# Amuc_1911 Iron-containing alcohol dehydrogenase in Akkermansia muciniphila

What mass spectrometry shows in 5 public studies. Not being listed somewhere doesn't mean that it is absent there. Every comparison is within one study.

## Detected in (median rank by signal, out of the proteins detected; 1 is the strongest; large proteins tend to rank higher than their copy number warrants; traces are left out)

• cultured cells | no. 280 of 710 (3 studies, 160 to 340)
• feces (Mus musculus with Bacteroides caecimuris with Akkermansia muciniphila) | no. 940 of 3900 (1 study)

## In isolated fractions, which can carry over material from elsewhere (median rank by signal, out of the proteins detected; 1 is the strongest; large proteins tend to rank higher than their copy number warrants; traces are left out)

• cultured cells, EV-free supernatant | no. 200 of 1000 (1 study)

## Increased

• feces of gnotobiotic mice colonized with Bacteroides caecimuris | added Akkermansia muciniphila vs Bacteroides caecimuris alone, in control mice | quantified only in wild type, +Akkermansia (n=6)
• feces of gnotobiotic mice colonized with Bacteroides caecimuris | added Akkermansia muciniphila vs Bacteroides caecimuris alone, in Hsp60-deleted mice | quantified only in Hsp60 deletion, +Akkermansia (n=6)

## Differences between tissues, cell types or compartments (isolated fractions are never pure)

• secreted fractions of Akkermansia muciniphila culture medium | extracellular vesicles vs EV-free supernatant | 8x lower (n=3)